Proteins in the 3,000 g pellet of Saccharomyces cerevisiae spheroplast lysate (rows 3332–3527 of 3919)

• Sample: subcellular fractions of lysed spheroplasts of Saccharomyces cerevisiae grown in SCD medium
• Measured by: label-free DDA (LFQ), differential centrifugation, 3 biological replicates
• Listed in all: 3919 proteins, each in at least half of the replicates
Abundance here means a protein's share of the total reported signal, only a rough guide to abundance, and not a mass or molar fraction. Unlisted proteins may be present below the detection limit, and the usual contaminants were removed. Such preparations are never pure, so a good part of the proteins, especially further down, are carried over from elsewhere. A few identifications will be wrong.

Rank	Gene	Accession	Share (ppm)	Detected in
3332	SOG2	Q08817	12	3/3
3333	ROM2	P51862	12	3/3
3334	VPS38	Q05919	12	3/3
3335	NIT2	P47016	12	3/3
3336	SKN1	P33336	12	3/3
3337	DCR2	Q05924	11	3/3
3338	MLH1	P38920	11	3/3
3339	MRX5	P47007	11	3/3
3340	YGR237C	P50089	11	3/3
3341	PEX10	Q05568	11	3/3
3342	POP8	P38208	11	3/3
3343	TFB6	Q08816	11	3/3
3344	UPF3	P48412	11	3/3
3345	YIL161W	P40449	11	3/3
3346	LPL1	Q08448	11	2/3
3347	YPR127W	Q06494	11	2/3
3348	TRF5	P48561	11	2/3
3349	BUD27	P43573	11	3/3
3350	PER1	P25625	11	2/3
3351	RNY1	Q02933	11	3/3
3352	VPS28	Q02767	11	3/3
3353	FRT1	Q99332	11	3/3
3354	AEP3	Q12089	11	3/3
3355	TAE1	P38340	11	3/3
3356	NSE1	Q07913	11	3/3
3357	LEU3	P08638	11	3/3
3358	MDM1	Q01846	11	3/3
3359	VIR1	P53185	11	3/3
3360	ARP6	Q12509	11	3/3
3361	REX3	Q12090	11	3/3
3362	TUB4	P53378	11	3/3
3363	PRP2	P20095	11	3/3
3364	CTK2	P46962	11	2/3
3365	YKL069W	P36088	11	3/3
3366	PRY2	P36110	11	2/3
3367	FYV7	Q12247	11	3/3
3368	MTQ1	P53944	11	3/3
3369	NMD5	P46970	11	3/3
3370	RRN9	P53437	11	3/3
3371	YOL075C	Q08234	11	3/3
3372	CHA1	P25379	11	3/3
3373	FZF1	P32805	11	3/3
3374	RQC1	Q05468	11	3/3
3375	CTI6	Q08923	11	3/3
3376	APP1	P53933	11	3/3
3377	KIP1	P28742	11	2/3
3378	YLR126C	Q12288	11	2/3
3379	SPT20	P50875	11	3/3
3380	DUR1,2	P32528	11	3/3
3381	DAL81	P21657	11	3/3
3382	ADD37	Q03233	11	3/3
3383	STE13	P33894	11	3/3
3384	ORC6	P38826	11	3/3
3385	AMN1	P38285	11	3/3
3386	MTR10	Q99189	11	3/3
3387	IRA1	P18963	11	3/3
3388	KRE28	Q04431	11	3/3
3389	MTR3	P48240	11	3/3
3390	RAD51	P25454	11	3/3
3391	HOF1	Q05080	11	3/3
3392	CDC123	Q05791	11	3/3
3393	CTK3	P46963	11	3/3
3394	GCG1	P32656	11	3/3
3395	UBP13	P38187	11	3/3
3396	ADI1	Q03677	11	3/3
3397	EMI2	Q04409	11	3/3
3398	MDJ2	P42834	11	2/3
3399	DSE4	P53753	10	3/3
3400	BRE2	P43132	10	3/3
3401	SBE22	P38814	10	3/3
3402	TEA1	P47988	10	3/3
3403	RCN2	Q12044	10	3/3
3404	CTS2	Q06350	10	3/3
3405	IRA2	P19158	10	3/3
3406	RNH202	Q05635	10	3/3
3407	THP1	Q08231	10	3/3
3408	ECM21	P38167	10	3/3
3409	RAM1	P22007	10	3/3
3410	MPE1	P35728	10	3/3
3411	PRP39	P39682	10	3/3
3412	JJJ2	P46997	10	3/3
3413	TEM1	P38987	10	3/3
3414	VPS68	Q12016	10	3/3
3415	RRN10	P38204	10	3/3
3416	YPL109C	Q02981	10	3/3
3417	SRY1	P36007	10	3/3
3418	VHS3	Q08438	10	3/3
3419	PTP3	P40048	10	3/3
3420	SFL1	P20134	10	3/3
3421	SEC2	P17065	10	3/3
3422	YDL144C	Q07589	9.9	3/3
3423	MSB3	P48566	9.9	2/3
3424	CTF4	Q01454	9.9	3/3
3425	KSS1	P14681	9.9	2/3
3426	ALK1	P43633	9.9	3/3
3427	MRL1	Q06815	9.9	3/3
3428	ASI2	P53895	9.9	3/3
3429	SNP1	Q00916	9.8	3/3
3430	PXP1	P39994	9.8	3/3
3431	MAG2	Q06436	9.8	3/3
3432	PEX17	P40155	9.8	3/3
3433	POL31	P46957	9.8	3/3
3434	TRS65	P32893	9.8	3/3
3435	REG1	Q00816	9.8	3/3
3436	ABZ1	P37254	9.8	3/3
3437	ORC3	P54790	9.8	3/3
3438	TRM9	P49957	9.8	3/3
3439	KIP3	P53086	9.8	3/3
3440	SFP1	P32432	9.8	3/3
3441	NBP1	P52919	9.7	3/3
3442	CHZ1	P40019	9.7	3/3
3443	SAN1	P22470	9.7	3/3
3444	SNX41	Q04053	9.7	3/3
3445	BAT2	P47176	9.7	3/3
3446	TOF2	Q02208	9.7	3/3
3447	YAK1	P14680	9.7	3/3
3448	PSF2	P40359	9.6	2/3
3449	SPC24	Q04477	9.6	2/3
3450	HOS4	P40480	9.6	3/3
3451	CCL1	P37366	9.6	3/3
3452	SPE4	Q12455	9.6	3/3
3453	PRP21	P32524	9.5	3/3
3454	RUP1	Q12242	9.5	3/3
3455	FBP26	P32604	9.5	3/3
3456	VPS3	P23643	9.5	3/3
3457	MTC5	Q03897	9.5	3/3
3458	APM1	Q00776	9.5	3/3
3459	COX16	P47081	9.5	2/3
3460	BRO1	P48582	9.5	3/3
3461	USB1	Q12208	9.4	3/3
3462	MET12	P46151	9.4	3/3
3463	FIG4	P42837	9.4	2/3
3464	HDA3	Q06623	9.4	3/3
3465	LSM8	P47093	9.4	3/3
3466	SWP82	P43554	9.4	3/3
3467	MCM16	Q12262	9.4	2/3
3468	FYV8	P46949	9.3	3/3
3469	PXL1	P36166	9.3	3/3
3470	VPS72	Q03388	9.3	3/3
3471	TY2B-OR1	Q12113	9.3	2/3
3472	SWC3	P31376	9.3	2/3
3473	SGF11	Q03067	9.3	3/3
3474	FRK1	Q03002	9.2	3/3
3475	PER33	Q12144	9.2	2/3
3476	PRM15	Q03262	9.2	3/3
3477	CDC27	P38042	9.2	3/3
3478	PRP4	P20053	9.2	3/3
3479	SAS4	Q04003	9.2	3/3
3480	HIF1	Q12373	9.1	3/3
3481	ECT1	P33412	9.1	3/3
3482	EAF5	P39995	9.1	3/3
3483	NTO1	Q12311	9.1	3/3
3484	PKH3	Q03306	9.1	3/3
3485	LSB5	P25369	9.1	3/3
3486	SQS1	P53866	9.1	3/3
3487	SAP30	P38429	9.1	3/3
3488	TAD1	P53065	9	2/3
3489	ALG7	P07286	9	2/3
3490	RIM20	Q12033	9	3/3
3491	ZDS2	P54786	8.9	2/3
3492	MEC1	P38111	8.9	3/3
3493	YCR061W	P25639	8.9	2/3
3494	EAR1	Q03212	8.9	3/3
3495	CMK2	P22517	8.9	3/3
3496	SPT7	P35177	8.9	3/3
3497	IRC5	P43610	8.9	3/3
3498	AVT6	P40074	8.8	3/3
3499	DUN1	P39009	8.8	3/3
3500	CAD1	P24813	8.8	3/3
3501	DPH6	Q12429	8.8	3/3
3502	TRM732	Q03496	8.8	3/3
3503	UGA3	P26370	8.7	3/3
3504	DDI1	P40087	8.7	3/3
3505	ELG1	Q12050	8.7	3/3
3506	FAP1	P53971	8.7	3/3
3507	MET8	P15807	8.7	2/3
3508	COG1	P53079	8.7	3/3
3509	UBA4	P38820	8.6	3/3
3510	KAR3	P17119	8.6	3/3
3511	ABZ2	Q03266	8.6	2/3
3512	CRT10	Q08226	8.6	2/3
3513	ECM4	P36156	8.6	3/3
3514	YPL247C	Q12523	8.6	3/3
3515	AVO1	Q08236	8.6	3/3
3516	RAD10	P06838	8.6	2/3
3517	NTH2	P35172	8.5	3/3
3518	RHB1	P25378	8.5	3/3
3519	GID8	P40208	8.5	3/3
3520	YHR202W	P38887	8.5	3/3
3521	TUL1	P36096	8.5	3/3
3522	YPL150W	Q12152	8.5	3/3
3523	YBR225W	P38321	8.5	2/3
3524	BOR1	P53838	8.4	3/3
3525	ECI1	Q05871	8.4	3/3
3526	BUG1	Q12191	8.4	3/3
3527	RAD9	P14737	8.3	3/3